Vibrio natriegens proteome at intermediate versus lowest salinity at 30 °C

Vibrio natriegens, a salt-marsh bacterium developed as a synthetic biology host, was grown in bioreactors at 30 °C at an intermediate salinity level (S300) or the lowest level (S0). Samples come from the second time point. Ectoine and glycine betaine are typical bacterial osmoprotectants.

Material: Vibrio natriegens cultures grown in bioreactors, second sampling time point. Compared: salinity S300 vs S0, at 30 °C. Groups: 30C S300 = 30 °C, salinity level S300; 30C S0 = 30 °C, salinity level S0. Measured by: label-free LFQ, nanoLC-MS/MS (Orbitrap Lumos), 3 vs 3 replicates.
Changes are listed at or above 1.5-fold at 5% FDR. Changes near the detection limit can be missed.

Of 544 proteins compared, 13 were higher and 13 lower in “30C S300” than in “30C S0”.

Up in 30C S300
- BA894_08440 – Glycine betaine ABC transporter substrate-binding protein [A0A1B1ECL1]  21×, 3/3 agree, q=5e-05
- BA894_18435 – Ligand-gated channel [A0A1B1EI26]  3.7×, 3/3 agree, q=0.02
- BA894_07915 – Cbb3-type cytochrome c oxidase subunit [A0A1B1ECJ7]  3.1×, 3/3 agree, q=0.04
- BA894_11295 – Flagellin [A0A1B1EE42]  2.9×, 3/3 agree, q=0.007
- BA894_06080 – Leucine-responsive transcriptional regulator [A0A1B1EBC4]  2.6×, 3/3 agree, q=0.01
- BA894_11300 – Flagellin [A0A1B1EE36]  2.3×, 3/3 agree, q=0.009
- BA894_17000 – Phosphoenolpyruvate synthase [A0A1B1EHZ4]  2.1×, 3/3 agree, q=0.02
- BA894_04610 – Citrate synthase [A0A1B1EAM0]  2×, 3/3 agree, q=0.02
- BA894_05665 – Isocitrate dehydrogenase, NADP-dependent [A0A1B1EB33]  1.9×, 3/3 agree, q=0.009
- BA894_10235 – Oligopeptide ABC transporter substrate-binding protein OppA [A0A1B1EGK4]  1.7×, 3/3 agree, q=0.02

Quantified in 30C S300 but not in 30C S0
- ectC – L-ectoine synthase [A0A1B1ECL0]  3/3 replicates
- BA894_08430 – Glycine betaine/L-proline ABC transporter ATP-binding protein [A0A1B1EDA6]  3/3 replicates
- BA894_08410 – Aspartate kinase [A0A1B1ECJ4]  3/3 replicates

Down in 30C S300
- BA894_04945 – Non-ribosomal peptide synthetase [A0A1B1EAQ7]  11×, 3/3 agree, q=5e-05
- potD – Putrescine-binding periplasmic protein [A0A1B1EC93]  6.2×, 3/3 agree, q=0.008
- BA894_04960 – Colicin I receptor [A0A1B1EAR2]  4.6×, 3/3 agree, q=0.009
- BA894_04940 – Isochorismatase [A0A1B1EAQ3]  2.7×, 2/2 agree, q=0.01
- BA894_09600 – Elongation factor P-like protein [A0A1B1ED50]  2.5×, 3/3 agree, q=0.03
- zapB – Cell division protein ZapB [A0A1B1E925]  2.4×, 2/2 agree, q=0.03
- BA894_13730 – Aspartokinase [A0A1B1EF89]  2.4×, 3/3 agree, q=0.007
- BA894_15290 – Uncharacterized protein [A0A1B1EG14]  2.2×, 3/3 agree, q=0.04
- grcA – Autonomous glycyl radical cofactor [A0A1B1E9V4]  1.9×, 3/3 agree, q=0.009
- metE – 5-methyltetrahydropteroyltriglutamate--homocysteine methyltransferase [A0A1B1EDA0]  1.9×, 3/3 agree, q=0.04
- accD – Acetyl-coenzyme A carboxylase carboxyl transferase subunit beta [A0A1B1EEJ9]  1.8×, 3/3 agree, q=0.05
- BA894_22100 – Branched-chain amino acid aminotransferase [A0A1B1EK75]  1.7×, 3/3 agree, q=0.03

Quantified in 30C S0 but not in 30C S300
- BA894_09550 – Aminotransferase class III [A0A1B1ED51]  3/3 replicates

A glycine betaine ABC transporter binding protein shows the largest rise. L-ectoine synthase and the transporter's ATPase subunit were detected only at the higher salinity. Lower levels of a non-ribosomal peptide synthetase, an isochorismatase and a TonB-dependent colicin I receptor suggest that a catecholate siderophore-type iron uptake system is reduced.